# Glycine max LOC100500006 (C2 domain-containing protein)

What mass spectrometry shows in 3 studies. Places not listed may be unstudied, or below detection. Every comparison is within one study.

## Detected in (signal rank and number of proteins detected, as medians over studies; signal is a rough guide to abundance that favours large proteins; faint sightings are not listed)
* root	rank 1100 of 5500 (1 study)
* radicle	rank 1400 of 3100 (1 study)
* leaf	rank 4100 of 7200 (1 study)